== Rod cGMP-specific 3',5'-cyclic phosphodiesterase subunit alpha (Pde6a), Mus musculus [P27664] ==

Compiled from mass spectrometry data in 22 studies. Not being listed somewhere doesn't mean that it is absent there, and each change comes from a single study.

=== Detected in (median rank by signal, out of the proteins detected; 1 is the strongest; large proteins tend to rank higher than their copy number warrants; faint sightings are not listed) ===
* neural retina — #140 of 6200 (2 studies, 80 to 190)
* retina — #110 of 3000 (16 studies, middle half 64 to 200)
* rod photoreceptors — #590 of 1100 (1 study)

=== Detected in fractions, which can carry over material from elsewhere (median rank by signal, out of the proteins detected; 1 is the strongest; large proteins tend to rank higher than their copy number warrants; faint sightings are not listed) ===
* retina photoreceptor segments, photoreceptor segments — #18 of 3000 (1 study)
* retina outer nuclear layer, outer nuclear layer — #190 of 3200 (1 study)
* retina, membranes — #230 of 2600 (2 studies, 120 to 350)

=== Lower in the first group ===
* oocyte-like cells (mini-oocytes) induced in culture from mouse embryonic stem cells vs fully grown oocytes collected from ovaries of mice; 4F mini-oocytes (day 21) vs in vivo fully grown oocytes: quantified only in In vivo oocytes (n=3)
* neural retina of mice at postnatal day 18; rd10 (vehicle-treated) vs normal C57BL/6J: 3.8-fold (n=4)
* neural retina of mice; AdipoR1 knockout vs wild type: 3-fold (n=6)
* retinas of adult C57BL/6J mice; Rho P23H/WT retinitis pigmentosa model vs wild type: 1.8-fold (n=8)
* retina of dark-reared C57BL/6J mice at about postnatal day 37; rd10 retinal degeneration vs wild type, both dark-reared: 9.7-fold (n=4)
* retinas of young adult C57BL/6J mice raised in the dark until P28 then in cyclic light; rd10 retinal degeneration vs wild type: quantified only in wild-type (n=6)
* retina of Oat mutant mouse line; Oat knockout vs heterozygous: 2.5-fold (n=4)

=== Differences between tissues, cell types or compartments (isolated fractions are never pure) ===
* Mus musculus; outer nuclear layer vs photoreceptor segments, in control mice: 12-fold lower (n=6)